## Slc9a1 (Sodium/hydrogen exchanger 1), Rattus norvegicus [P26431]

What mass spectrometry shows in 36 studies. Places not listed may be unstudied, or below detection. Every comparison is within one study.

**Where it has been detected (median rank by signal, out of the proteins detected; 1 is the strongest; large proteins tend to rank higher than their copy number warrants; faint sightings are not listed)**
* cerebellar white matter; #1200 of 4900 (1 study)
* spinal dorsal horn; #870 of 1700 (1 study)
* cerebellum molecular layer; #1600 of 5100 (1 study)
* brain; #1400 of 3900 (3 studies, 1100 to 2000)
* submandibular gland; #1600 of 4700 (1 study)
* Sertoli cells; #1800 of 4400 (1 study)
* medial amygdala; #2000 of 4500 (1 study)
* hippocampus; #2100 of 4800 (5 studies, 1500 to 3100)
* spinal cord; #2500 of 6200 (3 studies, 1600 to 3500)
* neocortex; #1800 of 3300 (1 study)
* lateral septum; #2100 of 3800 (1 study)
* frontal cortex; #2800 of 5800 (2 studies, 2200 to 3400)
* prostate; #2300 of 3900 (1 study)
* nucleus accumbens; #2900 of 5900 (2 studies, 2200 to 3600)
* kidney; #3400 of 7600 (2 studies, 2800 to 4000)
* neurointermediate lobe of pituitary; #3400 of 7400 (2 studies, 3300 to 3500)
* NR8383 cells; #3200 of 6000 (1 study)
* right atrium; #3200 of 5700 (1 study)
* left atrium; #3400 of 5600 (1 study)
* right ventricle; #3400 of 5300 (1 study)
* trigeminal ganglion; #3300 of 4800 (1 study)
* bone marrow mesenchymal stromal cells; #4100 of 7300 (1 study)
* left ventricle; #3600 of 5400 (1 study)
* INS-1E cells; #5100 of 10000 (1 study)
* glomerulus; #4100 of 6200 (1 study)
* heart; #4300 of 6700 (1 study)

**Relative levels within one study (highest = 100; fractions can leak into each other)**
* fractions of INS-1E cells: nucleus 100, membranes 66, whole 42

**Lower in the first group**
* membrane-enriched fraction of rat L6 myoblast cell line differentiated into myotubes; 3 days of differentiation vs undifferentiated myoblasts: 1.4× (n=3)
* membrane-enriched fraction of rat L6 myoblast cell line differentiated into myotubes; 7-day myotubes vs undifferentiated myoblasts: 1.5× (n=3)
* neonatal rat ventricular myocytes in culture; Tbx18 transduction vs GFP transduction: 1.3× (n=5)

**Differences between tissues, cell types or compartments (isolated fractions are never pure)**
* Rattus norvegicus INS-1E cells; nucleus vs total lysate: 2.3× higher (n=3)

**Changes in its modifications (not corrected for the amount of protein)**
* S603 phosphorylation (P26431): kidney of Wistar rats; cyclosporine A (3 weeks) vs saline vehicle: 1.3× higher (n=4)
* S603 phosphorylation (P26431): differentiated rat L6 myotubes; DNP vs untreated: 4× higher (n=4)
* S603 phosphorylation (P26431): differentiated rat L6 myotubes; aripiprazole vs untreated: 5× higher (n=4)
* S606 phosphorylation (P26431): kidney of Wistar rats; cyclosporine A (3 weeks) vs saline vehicle: 1.8× higher (n=4)
* S606 phosphorylation (P26431): differentiated rat L6 myotubes; berberine vs untreated: 2× higher (n=4)
* S606 phosphorylation (P26431): differentiated rat L6 myotubes; DNP vs untreated: 2.7× higher (n=4)
* S606 phosphorylation (P26431): differentiated rat L6 myotubes; aripiprazole vs untreated: 4.6× higher (n=4)
* S606 phosphorylation (P26431): differentiated rat L6 myotubes; AICAR and A-769662 vs untreated: 3.2× higher (n=3)
* S606 phosphorylation (P26431): differentiated rat L6 myotubes; hyperosmotic stress vs untreated: 1.7× higher (n=3)
* S609 phosphorylation (P26431): kidney of Wistar rats; cyclosporine A (3 weeks) vs saline vehicle: 1.4× higher (n=4)
* S609 phosphorylation (P26431): differentiated rat L6 myotubes; berberine vs untreated: 2× higher (n=4)
* S609 phosphorylation (P26431): differentiated rat L6 myotubes; DNP vs untreated: 2.7× higher (n=4)
* S609 phosphorylation (P26431): differentiated rat L6 myotubes; aripiprazole vs untreated: 4.6× higher (n=4)
* S609 phosphorylation (P26431): differentiated rat L6 myotubes; AICAR and A-769662 vs untreated: 3.3× higher (n=3)
* S609 phosphorylation (P26431): differentiated rat L6 myotubes; hyperosmotic stress vs untreated: 1.7× higher (n=3)
* S697 phosphorylation (P26431): differentiated rat L6 myotubes; aripiprazole vs untreated: quantified only in aripiprazole (n=4)
* S701 phosphorylation (P26431): differentiated rat L6 myotubes; aripiprazole vs untreated: quantified only in aripiprazole (n=4)
* S793 phosphorylation (P26431): differentiated rat L6 myotubes; DNP vs untreated: 2.1× higher (n=4)
* T607 phosphorylation (P26431): differentiated rat L6 myotubes; aripiprazole vs untreated: 5.1× higher (n=4)
* T607 phosphorylation (P26431): differentiated rat L6 myotubes; AICAR and A-769662 vs untreated: 4.4× higher (n=3)